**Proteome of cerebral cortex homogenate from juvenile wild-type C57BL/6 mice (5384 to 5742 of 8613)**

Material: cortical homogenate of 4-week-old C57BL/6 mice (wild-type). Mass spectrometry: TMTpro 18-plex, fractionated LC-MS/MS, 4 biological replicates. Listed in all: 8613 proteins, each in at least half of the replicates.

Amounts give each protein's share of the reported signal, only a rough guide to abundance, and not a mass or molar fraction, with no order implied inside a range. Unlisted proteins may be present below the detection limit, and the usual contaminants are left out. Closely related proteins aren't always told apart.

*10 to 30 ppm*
Overexpressed in colon carcinoma 1 protein homolog (1500009L16Rik); RIKEN cDNA 2310061I04 gene (2310061I04Rik); Multidrug resistance-associated protein 1 (Abcc1); 1-acylglycerol-3-phosphate O-acyltransferase ABHD5 (Abhd5); Activin receptor type-1B (Acvr1b); ATPase family gene 2 protein homolog A (Afg2a/Katnal2); Mitochondrial inner membrane m-AAA protease component AFG3L1 (Afg3l1); Cytosolic carboxypeptidase 6 (Agbl4); Activator of 90 kDa heat shock protein ATPase homolog 2 (Ahsa2); Alpha-2-HS-glycoprotein (Ahsg); Ferroptosis suppressor protein 1 (Aifm2); Retinal dehydrogenase 2 (Aldh1a2); Ankyrin repeat domain-containing protein 40 (Ankrd40); Ankyrin repeat domain-containing protein 46 (Ankrd46); Annexin A4 (Anxa4); Apolipoprotein D (Apod); Cotranscriptional regulator ARB2A (Arb2a).
Rho guanine nucleotide exchange factor 6 (Arhgef6); ADP-ribosylation factor-like protein 2-binding protein (Arl2bp); Acid-sensing ion channel 2 (Asic2); Aspartate beta-hydroxylase domain-containing protein 2 (Asphd2); Autophagy-related protein 101 (Atg101); Cysteine protease ATG4C (Atg4c); Phospholipid-transporting ATPase 11C (Atp11c); Sarcoplasmic/endoplasmic reticulum calcium ATPase 3 (Atp2a3); Ataxin-3 (Atxn3); Brain and acute leukemia cytoplasmic protein (Baalc); BAG family molecular chaperone regulator 4 (Bag4); Breast cancer anti-estrogen resistance protein 3 homolog (Bcar3); BCL11 transcription factor A (Bcl11a); Baculoviral IAP repeat-containing protein 2 (Birc2); Bcl-2-related ovarian killer protein (Bok); BLOC-1-related complex subunit 6 (Borcs6); BTB/POZ domain-containing protein 9 (Btbd9).
Complement C1q subcomponent subunit B (C1qb); C2 domain-containing protein 2 (C2cd2); Calcineurin-binding protein cabin-1 (Cabin1); Calmodulin-binding transcription activator 1 (Camta1); Calmodulin-binding transcription activator 2 (Camta2); Cullin-associated NEDD8-dissociated protein 2 (Cand2); Coiled-coil domain containing 149 (Ccdc149); Protein Daple (Ccdc88c); Cyclin-T1 (Ccnt1); Cyclin-Y-like protein 1 (Ccnyl1); Centriolar coiled-coil protein of 110 kDa (Ccp110); CD2 antigen cytoplasmic tail-binding protein 2 (Cd2bp2); Ubiquitin-conjugating enzyme E2 R1 (Cdc34); CUGBP Elav-like family member 3 (Celf3); Ceramide synthase 2 (Cers2); Cingulin-like protein 1 (Cgnl1); Mitochondrial intermembrane space import and assembly protein 40 (Chchd4).
Chromodomain-helicase-DNA-binding protein 5 (Chd5); Charged multivesicular body protein 1B2 (Chmp1b2); Charged multivesicular body protein 6 (Chmp6); Chimaerin (Chn2); Neuronal acetylcholine receptor subunit alpha-4 (Chrna4); Inhibitor of nuclear factor kappa-B kinase subunit alpha (Chuk); Probable cytosolic iron-sulfur protein assembly protein CIAO1 (Ciao1); CBY1-interacting BAR domain-containing protein 1 (Cibar1); Chloride channel protein 2 (Clcn2); Calmegin (Clgn); CAP-Gly domain-containing linker protein 4 (Clip4); CXADR-like membrane protein (Clmp); Cx9C motif-containing protein 4 (Cmc4); CKLF-like MARVEL transmembrane domain-containing protein 5 (Cmtm5); Metal transporter CNNM4 (Cnnm4); CCR4-NOT transcription complex subunit 11 (Cnot11); CCR4-NOT transcription complex subunit 2 (Cnot2).
Cordon-bleu protein-like 1 (Cobll1); Collagen alpha-1(IV) chain (Col4a1); NADPH-dependent 3-demethoxyubiquinone 3-hydroxylase, mitochondrial (Coq7); Coronin-6 (Coro6); Cytochrome c oxidase assembly protein COX19 (Cox19); Cytochrome c oxidase subunit 7A2-like, mitochondrial (Cox7a2l); Protein disulfide isomerase Creld2 (Creld2); Crooked neck-like protein 1 (Crnkl1); Centriolar satellite-associated tubulin polyglutamylase complex regulator 1 (Cstpp1); Transcriptional repressor CTCF (Ctcf); Protein CUSTOS (Custos); Cytochrome P450 20A1 (Cyp20a1); UPF0462 protein C4orf33 homolog (D3Ertd751e); Protocadherin-16 (Dchs1); ATP-dependent RNA helicase DDX24 (Ddx24); ATP-dependent RNA helicase DDX3Y (Ddx3y); Probable ATP-dependent RNA helicase DDX41 (Ddx41).
7-dehydrocholesterol reductase (Dhcr7); Pre-mRNA-splicing factor ATP-dependent RNA helicase PRP16 (Dhx38); DnaJ homolog subfamily C member 30, mitochondrial (Dnajc30); DNA (cytosine-5)-methyltransferase 1 (Dnmt1); Docking protein 6 (Dok6); Diphthine methyltransferase (Dph7); Protein Dr1 (Dr1); Deoxyuridine 5'-triphosphate nucleotidohydrolase (Dut); Segment polarity protein dishevelled homolog DVL-3 (Dvl3); Cytoplasmic dynein 2 intermediate chain 2 (Dync2i2); Egl nine homolog 1 (Egln1); Endosome/lysosome-associated apoptosis and autophagy regulator 1 (Elapor1); ELMO domain-containing protein 2 (Elmod2); Elastin (Eln); Elongin-A (Eloa); Elongator complex protein 6 (Elp6); ER membrane protein complex subunit 10 (Emc10).
Bis(5'-adenosyl)-triphosphatase enpp4 (Enpp4); Ephrin type-B receptor 1 (Ephb1); Endoplasmic reticulum-Golgi intermediate compartment protein 2 (Ergic2); Endothelial cell-selective adhesion molecule (Esam); Coagulation factor XIII A chain (F13a1); Family with sequence similarity 217, member B (Fam217b); Protein FAM234A (Fam234a); F-box only protein 10 (Fbxo10); F-box/SPRY domain-containing protein 1 (Fbxo45); F-BAR and double SH3 domains protein 2 (Fchsd2); Bis(5'-adenosyl)-triphosphatase (Fhit); Vascular endothelial growth factor receptor 1 (Flt1); GDP-fucose protein O-fucosyltransferase 4 (Fut11); FXYD domain-containing ion transport regulator (Fxyd7); H/ACA ribonucleoprotein complex subunit 1 (Gar1); Glutamyl-tRNA(Gln) amidotransferase subunit C, mitochondrial (Gatc); Guided entry of tail-anchored proteins factor 1 (Get1).
Predicted gene, 19410 (Gm19410); Guanine nucleotide-binding protein subunit alpha-12 (Gna12); G patch domain-containing protein 8 (Gpatch8); Growth factor receptor-bound protein 10 (Grb10); Glutamate receptor ionotropic, NMDA 3A (Grin3a); Germ cell-specific gene 1-like protein (Gsg1l); Transcription initiation factor IIA subunit 1 (Gtf2a1); H-2 class I histocompatibility antigen, D-B alpha chain (H2-D1/H2-L/H2-Q8/…); H2B.U histone 2 (H2bu2/H2bc26); GDH/6PGL endoplasmic bifunctional protein (H6pd); Hydroxyacylglutathione hydrolase-like protein (Haghl); Histone deacetylase 3 (Hdac3); Guanosine-3',5'-bis(diphosphate) 3'-pyrophosphohydrolase MESH1 (Hddc3); IgE-binding protein (Iap); Interferon gamma receptor 1 (Ifngr1); Intraflagellar transport protein 25 homolog (Ift25); Intraflagellar transport protein 57 homolog (Ift57).
Intraflagellar transport protein 70B (Ift70b/Ift70a2); X-linked interleukin-1 receptor accessory protein-like 2 (Il1rapl2); Integrator complex subunit 5 (Ints5); Tyrosine-protein kinase JAK2 (Jak2); Junctional adhesion molecule B (Jam2); Potassium voltage-gated channel subfamily B member 2 (Kcnb2); A-type voltage-gated potassium channel KCND3 (Kcnd3); ATP-sensitive inward rectifier potassium channel 11 (Kcnj11); BTB/POZ domain-containing adapter for CUL3-mediated RhoA degradation protein 1 (Kctd13); Potassium channel tetramerisation domain containing 17 (Kctd17); BTB/POZ domain-containing protein KCTD6 (Kctd6); KH domain-containing, RNA-binding, signal transduction-associated protein 2 (Khdrbs2); Kinesin-like protein KIF11 (Kif11); LanC-like protein 3 (Lancl3); Lipid droplet-associated hydrolase (Ldah); LIM domain-binding protein 1 (Ldb1); Leucine-rich repeat and immunoglobulin-like domain-containing nogo receptor-interacting protein 3 (Lingo3).
Lipase maturation factor 1 (Lmf1); Lipoma-preferred partner homolog (Lpp); Leucine-rich repeat and calponin homology domain-containing protein 2 (Lrch2); Leucine-rich repeats and immunoglobulin-like domains protein 1 (Lrig1); Leucine-rich repeat-containing protein 4C (Lrrc4c); Leucine-rich repeat-containing protein 73 (Lrrc73); U7 snRNA-associated Sm-like protein LSm11 (Lsm11); Leucine rich adaptor protein 1 (Lurap1); Lysophospholipase-like protein 1 (Lyplal1); Leucine-zipper-like transcriptional regulator 1 (Lztr1); Dolichyl-diphosphooligosaccharide--protein glycosyltransferase subunit MAGT1 (Magt1); Germinal-center associated nuclear protein (Mcm3ap); Midasin (Mdn1); MTOR-associated protein MEAK7 (Meak7); Mid1-interacting protein 1 (Mid1ip1); Protein MIX23 (Mix23); Vacuolar fusion protein MON1 homolog A (Mon1a).
Motile sperm domain-containing protein 2 (Mospd2); Large ribosomal subunit protein mL53 (Mrpl53); Small ribosomal subunit protein uS17m (Mrps17); Bifunctional methylenetetrahydrofolate dehydrogenase/cyclohydrolase 2, mitochondrial (Mthfd2l); Myotubularin (Mtm1); Mitochondrial ubiquitin ligase activator of NFKB 1 (Mul1); Unconventional myosin-Ie (Myo1e); Unconventional myosin-Vb (Myo5b); Unconventional myosin-IXb (Myo9b); Myelin transcription factor 1-like protein (Myt1l); Nck-associated protein 5-like (Nckap5l); Nuclear receptor coactivator 1 (Ncoa1); Nuclear receptor corepressor 1 (Ncor1); NADH dehydrogenase [ubiquinone] 1 beta subcomplex subunit 1 (Ndufb1); Serine/threonine-protein kinase Nek9 (Nek9); Negative elongation factor A (Nelfa); Nestin (Nes).
NELL2-interacting cell ontogeny regulator 1 (Nicol1); Nicotinamide/nicotinic acid mononucleotide adenylyltransferase 2 (Nmnat2); Nephrocystin-4 (Nphp4); Pro-neuropeptide Y (Npy); Histone-lysine N-methyltransferase, H3 lysine-36 specific (Nsd1); N-terminal Xaa-Pro-Lys N-methyltransferase 1 (Ntmt1); U8 snoRNA-decapping enzyme (Nudt16); Tudor-interacting repair regulator protein (Nudt16l1); m7GpppN-mRNA hydrolase NUDT17 (Nudt17); Nucleoporin NUP35 (Nup35); Optineurin (Optn); Oxysterol-binding protein-related protein 11 (Osbpl11); Ubiquitin thioesterase OTUB2 (Otub2); OTU domain-containing protein 5 (Otud5); OTU domain-containing protein 7B (Otud7b); Inactive ubiquitin thioesterase OTULINL (Otulinl); RNA polymerase II-associated factor 1 homolog (Paf1).
p21-activated protein kinase-interacting protein 1 (Pak1ip1); PAN2-PAN3 deadenylation complex subunit Pan3 (Pan3); Partitioning defective 6 homolog alpha (Pard6a); Poly(A)-specific ribonuclease PARN (Parn); PRKC apoptosis WT1 regulator protein (Pawr); PAX3- and PAX7-binding protein 1 (Paxbp1); Protocadherin beta-14 (Pcdhb14); Protein-L-isoaspartate O-methyltransferase domain-containing protein 1 (Pcmtd1); Protein-L-isoaspartate O-methyltransferase domain-containing protein 2 (Pcmtd2); Pecanex-like protein 1 (Pcnx1); Retinal rod rhodopsin-sensitive cGMP 3',5'-cyclic phosphodiesterase subunit delta (Pde6d); Platelet endothelial cell adhesion molecule (Pecam1); Phosphoglycerate mutase 2 (Pgam2); Lysine-specific demethylase PHF2 (Phf2); Phosphorylase b kinase gamma catalytic chain, liver/testis isoform (Phkg2); GPI ethanolamine phosphate transferase 3, catalytic subunit (Pigo); Type 2 phosphatidylinositol 4,5-bisphosphate 4-phosphatase (Pip4p2).
Cytosolic phospholipase A2 epsilon (Pla2g4e); Pleckstrin homology domain-containing family A member 2 (Plekha2); Pleckstrin homology domain-containing family B member 1 (Plekhb1); Plexin domain-containing protein 2 (Plxdc2); Plexin-B3 (Plxnb3); Pro-MCH (Pmch); Pyridoxine-5'-phosphate oxidase (Pnpo); Podocalyxin (Podxl); Podocalyxin-like protein 2 (Podxl2); DNA polymerase beta (Polb); DNA-directed RNA polymerase II subunit RPB7 (Polr2g); Serum paraoxonase/lactonase 3 (Pon3); Protein-serine O-palmitoleoyltransferase porcupine (Porcn); Peptidyl-prolyl cis-trans isomerase-like 3 (Ppil3); Protein phosphatase 1 regulatory subunit 16A (Ppp1r16a); Protein phosphatase 1 regulatory subunit (Ppp1r3d); Serine/threonine-protein phosphatase 2A 55 kDa regulatory subunit B delta isoform (Ppp2r2d).
Pre-mRNA-processing factor 40 homolog B (Prpf40b); Proteasome subunit beta type-10 (Psmb10); Proteasome inhibitor PI31 subunit (Psmf1); Pentatricopeptide repeat-containing protein 1, mitochondrial (Ptcd1); Protein tyrosine phosphatase type IVA 3 (Ptp4a3); Tyrosine-protein phosphatase non-receptor type 6 (Ptpn6); Paxillin (Pxn); Apoptosis-associated speck-like protein containing a CARD (Pycard); Partner of Y14 and mago (Pym1); UPF0729 protein C18orf32 homolog (Q91WE4); R3H domain containing 1 (R3hdm1); Ras-related protein Rab-3D (Rab3d); Prenylated Rab acceptor protein 1 (Rabac1); DNA repair protein RAD50 (Rad50); Ras-associating and dilute domain-containing protein (Radil); Ras-related protein Ral-B (Ralb); Ral GTPase-activating protein subunit alpha-2 (Ralgapa2).
Ras-specific guanine nucleotide-releasing factor RalGPS2 (Ralgps2); Ran-binding protein 10 (Ranbp10); Ras association domain-containing protein 2 (Rassf2); RNA-binding protein 42 (Rbm42); RNA exonuclease 4 (Rexo4); Regulator of G-protein signaling 17 (Rgs17); Regulator of microtubule dynamics protein 2 (Rmdn2); Protein S100-A10 (S100a10); Protein S100-A8 (S100a8); DNA-binding protein SATB2 (Satb2); Secretory carrier-associated membrane protein 4 (Scamp4); Sodium channel regulatory subunit beta-3 (Scn3b); Protein SCO1 homolog, mitochondrial (Sco1); Stromal cell-derived factor 2-like protein 1 (Sdf2l1); Protein transport protein Sec61 subunit alpha isoform 2 (Sec61a2); Selenoprotein P (Selenop); Selenoprotein S (Selenos).
Selenide, water dikinase 2 (Sephs2); Leukocyte elastase inhibitor B (Serpinb1b); Splicing factor 3B subunit 6 (Sf3b6); E3 ubiquitin-protein ligase SH3RF1 (Sh3rf1); Suppressor of IKBKE 1 (Sike1); Sodium/bile acid cotransporter 4 (Slc10a4); Na(+)/dicarboxylate cotransporter 3 (Slc13a3); Solute carrier family 25 member 16 (Slc25a16); Long-chain fatty acid transport protein 2 (Slc27a2); Solute carrier family 2, facilitated glucose transporter member 1 (Slc2a1); Anion exchange protein 2 (Slc4a2); Sodium- and chloride-dependent taurine transporter (Slc6a6); Nonsense-mediated mRNA decay factor SMG5 (Smg5); Small integral membrane protein 12 (Smim12); Acid sphingomyelinase-like phosphodiesterase 3b (Smpdl3b); SNARE-associated protein Snapin (Snapin); Extracellular superoxide dismutase [Cu-Zn] (Sod3).
Vinexin (Sorbs3); Ankyrin repeat domain-containing protein SOWAHC (Sowahc); Spacdr; Sperm-associated antigen 7 (Spag7); Sprouty-related, EVH1 domain-containing protein 2 (Spred2); Serine palmitoyltransferase 1 (Sptlc1); Polyprenal reductase (Srd5a3); Signal recognition particle 9 kDa protein (Srp9); Serine/arginine-rich splicing factor 9 (Srsf9); Calcium-responsive transactivator (Ss18l1); RNA polymerase II subunit A C-terminal domain phosphatase SSU72 (Ssu72); AMSH-like protease (Stambpl1); CST complex subunit STN1 (Stn1); Syntaxin-18 (Stx18); Syntaxin-3 (Stx3); Syntaxin-4 (Stx4); Small ubiquitin-related modifier 2 (Sumo2).
Sushi domain containing 5 (Susd5); Small VCP/p97-interacting protein (Svip); Synaptotagmin-6 (Syt6); Protein TASOR (Tasor); TBC1 domain family member 8B (Tbc1d8b); TRPM8 channel-associated factor 1 (Tcaf1); Telomeric repeat-binding factor 2 (Terf2); Thrombospondin-1 (Thbs1); Probable tRNA(His) guanylyltransferase (Thg1l); Mitochondrial import inner membrane translocase subunit Tim21 (Timm21); Metalloproteinase inhibitor 2 (Timp2); Transmembrane protein 177 (Tmem177); Transmembrane protein 222 (Tmem222); Osmosensitive cation channel TMEM63C (Tmem63c); Transmembrane and ubiquitin-like domain-containing protein 1 (Tmub1); Mitochondrial import receptor subunit TOM20 homolog (Tomm20); EKC/KEOPS complex subunit Tp53rkb (Tp53rkb).
EKC/KEOPS complex subunit Tprkb (Tprkb); Trafficking protein, kinesin binding 2 (Trak2); Thyrotropin-releasing hormone receptor (Trhr); Mitochondrial tRNA-specific 2-thiouridylase 1 (Trmu); tRNA-splicing endonuclease subunit Sen34 (Tsen34); Tetraspanin-2 (Tspan2); Tetraspanin-9 (Tspan9); Tetratricopeptide repeat protein 33 (Ttc33); Gamma-tubulin complex component 4 (Tubgcp4); NEDD8-conjugating enzyme UBE2F (Ube2f); Ubiquitin-conjugating enzyme E2 G1 (Ube2g1); Ubiquitin-conjugating enzyme E2 J1 (Ube2j1); Protein unc-119 homolog A (Unc119); Protein unc-119 homolog B (Unc119b); Unc-13 homolog B (Unc13b); Protein unc-13 homolog C (Unc13c); Ubiquinol-cytochrome c reductase complex assembly factor 4 (Uqcc4).
Ubiquinol-cytochrome c reductase complex assembly factor 6 (Uqcc6); Ubiquitin-related modifier 1 (Urm1); Ubiquitin carboxyl-terminal hydrolase 22 (Usp22); Small subunit processome component 20 homolog (Utp20); Tubulinyl-Tyr carboxypeptidase 1 (Vash1); Protein virilizer homolog (Virma); Vacuolar ATPase assembly integral membrane protein Vma21 (Vma21); Vacuole membrane protein 1 (Vmp1); WW domain binding protein VOPP1 (Vopp1); WD repeat domain phosphoinositide-interacting protein 4 (Wdr45); Whirlin (Whrn); X-ray repair cross-complementing protein 6 (Xrcc6); Y-box-binding protein 3 (Ybx3); YTH domain-containing family protein 1 (Ythdf1); Palmitoyltransferase ZDHHC2 (Zdhhc2); Zinc finger with KRAB and SCAN domains 16 (Zkscan16); Zinc finger MYM-type protein 3 (Zmym3).
Zinc finger protein 385A (Znf385a); Protein ZNRD2 (Znrd2).